ABCB8 – Mitochondrial potassium channel ATP-binding subunit in Homo sapiens [Q9NUT2] (entries 1 to 174 of 349)

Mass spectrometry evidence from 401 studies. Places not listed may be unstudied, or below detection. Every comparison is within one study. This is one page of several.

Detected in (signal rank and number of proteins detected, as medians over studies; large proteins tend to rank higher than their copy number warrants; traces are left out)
AGS cells [#660 of 5300 (3 studies, 530 to 4000)]
prefrontal cortex [#1200 of 8500 (1 study)]
pluripotent stem cells [#1000 of 5600 (1 study)]
iPSC-derived neural stem cells (Homo sapiens with Dengue virus) [#550 of 1500 (1 study)]
subcutaneous adipose tissue [#930 of 3900 (1 study)]
iPSC-derived neural stem cells (Homo sapiens with Zika virus) [#580 of 1500 (1 study)]
iPSC-derived neural stem cells [#590 of 1500 (1 study)]
CD4+ T cells [#1400 of 7700 (1 study)]
proximal tubular epithelial cells [#1300 of 6400 (1 study)]
jejunal enterocytes [#1500 of 6200 (1 study)]
liver spheroids [#1500 of 5900 (1 study)]
breast [#1400 of 5000 (2 studies, 340 to 2500)]
SW1463 cells [#1900 of 8600 (1 study)]
white matter [#1500 of 4700 (2 studies)]
hepatocytes [#1400 of 4100 (5 studies, 1000 to 2200)]
cerebellum [#1300 of 3400 (2 studies, 320 to 2400)]
jejunal enteroids [#1900 of 6700 (1 study)]
interventricular septum [#1800 of 5400 (1 study)]
KMS-34 cells [#1800 of 4700 (1 study)]
jejunal mucosa [#2100 of 6400 (1 study)]
intestine [#1300 of 2600 (1 study)]
heart left ventricle [#1900 of 5500 (3 studies, 1600 to 2100)]
lung [#2600 of 9800 (2 studies, 1900 to 3300)]
kidney tubulointerstitium [#2200 of 6800 (1 study)]
left ventricle myocardium [#1400 of 2800 (1 study)]
LNCaP AI cells [#2200 of 6700 (1 study)]
T cells [#1800 of 4600 (2 studies, 1000 to 2600)]
skin tumor [#2200 of 6500 (1 study)]
left ventricle [#1900 of 5000 (5 studies, 1400 to 3200)]
kidney [#1900 of 4500 (3 studies, 1600 to 1900)]
N/TERT-1 keratinocytes [#2300 of 6900 (1 study)]
blastocyst [#2200 of 5800 (1 study)]
primary hepatocytes [#2100 of 5400 (2 studies, 1600 to 2600)]
kidney tubules [#2100 of 5000 (1 study)]
germinal vesicle oocytes [#2300 of 6000 (1 study)]
LGG275 astrocytoma cells [#2100 of 5300 (1 study)]
valve interstitial cells [#2600 of 7600 (1 study)]
myocardium [#1600 of 2800 (1 study)]
low-grade serous ovarian cancer cells [#1700 of 3400 (1 study)]
lymphoma cell lines [#2900 of 9100 (1 study)]
temporal cortex [#2100 of 4800 (2 studies)]
Purkinje cells [#1800 of 3400 (1 study)]
A673 cells [#2400 of 6300 (1 study)]
microglia [#2600 of 7200 (1 study)]
OVCAR-8 cells [#2400 of 6300 (2 studies, 750 to 4100)]
patient-derived tumoroids [#2500 of 6600 (1 study)]
cultured breast cell line [#2600 of 6900 (1 study)]
cerebral cortex [#2300 of 5500 (4 studies, 1200 to 3700)]
U-87 MG cells [#2700 of 7400 (3 studies, 1500 to 4000)]
hepatocyte spheroids [#1900 of 3700 (1 study)]
CA1 region of hippocampus [#2300 of 5300 (1 study)]
2-cell embryo [#2500 of 6100 (1 study)]
breast tumor [#2200 of 4600 (3 studies, 2100 to 2400)]
brain endothelial cells [#3000 of 8500 (1 study)]
occipital cortex [#2000 of 3800 (1 study)]
heart [#2100 of 4300 (2 studies, 1600 to 2700)]
GSC456 glioblastoma stem cells [#2700 of 7000 (1 study)]
kidney cortex [#2600 of 6200 (1 study)]
K029A cells [#2600 of 6600 (1 study)]
A549 cells (Homo sapiens with Simian adenovirus Y25 with Severe acute respiratory syndrome coronavirus 2) [#2600 of 6400 (1 study)]
frontal cortex [#2000 of 3900 (2 studies, 1700 to 2300)]
melanoma [#2800 of 7300 (1 study)]
SW1710 cells [#1700 of 2500 (1 study)]
sperm [#2700 of 6800 (2 studies, 2600 to 2800)]
HepaRG cells [#1600 of 2400 (1 study)]
mesenchymal stem cells [#2800 of 6800 (1 study)]
hippocampus [#2500 of 5300 (1 study)]
SNU-387 cells [#2700 of 6300 (2 studies, 820 to 4600)]
CHME3 cells [#2100 of 3800 (1 study)]
prostate cancer cells [#3300 of 9600 (1 study)]
liver [#2400 of 4900 (15 studies, middle half 2300 to 2800)]
MM.1S cells [#2500 of 5400 (6 studies, 1700 to 3100)]
lung endothelial cells [#3200 of 8500 (1 study)]
left atrium [#2500 of 5300 (1 study)]
MCF7 cells [#3000 of 7800 (9 studies, middle half 3000 to 4200)]
granulosa cells [#2500 of 5200 (2 studies, 2000 to 3000)]
Hs 578T cells [#2600 of 5800 (1 study)]
diffuse intrinsic pontine glioma cells [#2200 of 4100 (1 study)]
BT-20 cells [#3100 of 8100 (1 study)]
enteroids [#2800 of 6300 (1 study)]
entorhinal cortex [#2500 of 4800 (1 study)]
aortic endothelial cells [#3300 of 8600 (1 study)]
liver endothelial cells [#3300 of 8400 (1 study)]
HFFF2 cells (Homo sapiens with Human betaherpesvirus 5) [#3000 of 6800 (1 study)]
cultured cancer cells [#3300 of 8300 (1 study)]
perirhinal cortex [#2500 of 4900 (1 study)]
lung microvascular endothelial cells [#2500 of 4600 (1 study)]
blood outgrowth endothelial cells [#3300 of 8300 (1 study)]
NCI-H660 cells [#3500 of 9500 (1 study)]
bile duct [#2500 of 4600 (1 study)]
LS180 cells [#3800 of 11000 (1 study)]
kidney endothelial cells [#3400 of 8500 (1 study)]
exocrine pancreas [#2800 of 5800 (2 studies, 1700 to 3900)]
mature monocyte-derived dendritic cells [#2300 of 3800 (1 study)]
adrenal gland [#3000 of 6300 (3 studies, 2500 to 4400)]
placenta barrier model [#3100 of 7000 (1 study)]
A549 cells (Homo sapiens with Influenza A virus) [#3500 of 8800 (2 studies, 2800 to 4200)]
dermal microvascular endothelial cells [#3100 of 6700 (2 studies, 3000 to 3100)]
monocyte-derived macrophages [#2900 of 5800 (4 studies, 2300 to 2900)]
olfactory bulb [#2200 of 3300 (1 study)]
intestinal epithelial cell monolayers [#2800 of 5500 (1 study)]
right atrium [#2700 of 5200 (2 studies, 2500 to 2900)]
brain [#2600 of 4900 (2 studies, 1900 to 3400)]
naive pluripotent stem cells [#2500 of 4300 (1 study)]
THP-1 macrophages [#2800 of 5600 (1 study)]
MIA PaCa-2 cells [#3100 of 6500 (6 studies, 1200 to 4600)]
right atrial appendage [#2400 of 3900 (1 study)]
MCF10A cells [#3300 of 7300 (4 studies, 1200 to 4700)]
LNCaP cells [#3100 of 6300 (5 studies, 1700 to 3600)]
brainstem [#2500 of 4000 (1 study)]
substantia nigra [#2800 of 5000 (2 studies, 2700 to 2800)]
cultured adipocytes [#3000 of 6000 (1 study)]
cardiac endothelial cells [#3600 of 8400 (1 study)]
occipital artery [#2600 of 4200 (1 study)]
A549-ACE2 cells (Homo sapiens with Severe acute respiratory syndrome-related coronavirus) [#3000 of 5700 (1 study)]
MDA-MB-231 cells [#3100 of 6200 (6 studies, 2400 to 5600)]
lung tumor [#3300 of 6800 (2 studies, 3100 to 3400)]
HCCLM3 cells [#3000 of 5800 (1 study)]
pancreas [#2900 of 5500 (2 studies, 2400 to 3500)]
anterior lens capsule [#3000 of 5500 (1 study)]
MEL202 R625G-DEG cells [#3600 of 7900 (1 study)]
HFFF2 cells [#3300 of 6700 (1 study)]
pelvis bone marrow [#3000 of 5500 (1 study)]
hepatic stellate cells [#3200 of 6400 (1 study)]
A-498 cells [#3500 of 7400 (1 study)]
Caco-2 cells [#3400 of 7100 (2 studies, 2200 to 4700)]
liver sinusoidal endothelial cells [#3400 of 6800 (1 study)]
SK-MEL-2 cells [#3300 of 6600 (1 study)]
KURAMOCHI cells [#2900 of 5100 (1 study)]
Huh7 cells (Homo sapiens with MERS coronavirus) [#3400 of 6900 (1 study)]
temporal artery [#2700 of 4200 (1 study)]
RPMI-8226 cells [#3300 of 6200 (2 studies, 2500 to 4100)]
K562 cells [#3500 of 7000 (12 studies, middle half 2700 to 3900)]
SK-MEL-28 cells [#4400 of 11000 (1 study)]
keratinocytes [#3000 of 4900 (1 study)]
differentiated neural progenitor cells [#3200 of 5900 (1 study)]
pancreatic islets [#3200 of 5800 (2 studies, 3000 to 3400)]
A549 cells [#3600 of 7400 (13 studies, middle half 3500 to 4000)]
trophectoderm-like cells [#3900 of 8600 (1 study)]
colorectal tumor [#3800 of 8000 (2 studies, 2100 to 5600)]
H1299 cells [#3700 of 7500 (2 studies, 2500 to 4900)]
MNT-1 cells [#3200 of 5800 (2 studies, 2400 to 4100)]
bladder cancer cell lines [#3000 of 4900 (1 study)]
thoracic aorta [#3500 of 6800 (1 study)]
MV4-11 cells [#3700 of 7400 (3 studies, 3200 to 5000)]
PEO1 cells [#3400 of 6300 (1 study)]
skeletal muscle [#2900 of 4600 (2 studies, 2600 to 3200)]
A549-hACE2 cells (Homo sapiens with Severe acute respiratory syndrome coronavirus 2) [#3600 of 6700 (1 study)]
NCI-H2030 cells [#3400 of 6200 (1 study)]
A549-hACE2 cells [#3600 of 6700 (1 study)]
WM239A cells [#3700 of 7200 (1 study)]
colon [#2900 of 4400 (1 study)]
pancreatic neuroendocrine neoplasm [#3600 of 7000 (1 study)]
high-grade glioma [#3000 of 4600 (1 study)]
AsPC-1 cells [#3600 of 6700 (1 study)]
medulloblastoma [#4000 of 8200 (1 study)]
HepAD38 cells [#3000 of 4400 (1 study)]
IMR-90 cells [#3900 of 7500 (1 study)]
OCI-Ly1 cells [#4000 of 7900 (1 study)]
medulloblastoma tumor [#4100 of 8300 (1 study)]
retinal pigment epithelium [#3800 of 7100 (1 study)]
HL-60 cells [#3500 of 5900 (1 study)]
A549 cells (Homo sapiens with Human adenovirus C serotype 5) [#3400 of 5600 (1 study)]
kidney tubular epithelial cells [#4400 of 9200 (1 study)]
transplanted colon organoids [#3100 of 4700 (1 study)]
craniopharyngioma [#3300 of 5300 (1 study)]
HepG2 cells [#4000 of 7700 (13 studies, middle half 3100 to 4300)]
synovial membrane [#3800 of 7000 (1 study)]
NALM-6 cells [#4200 of 8100 (1 study)]
LX-2 cells [#3900 of 7300 (2 studies, 3900 to 4000)]
iPSC-derived cardiomyocytes [#4400 of 8800 (2 studies, 2700 to 6100)]
colon goblet cells [#3800 of 6800 (1 study)]
fibroblasts [#4000 of 7200 (2 studies, 3900 to 4000)]
EA.hy926 cells [#4200 of 7900 (2 studies, 4000 to 4400)]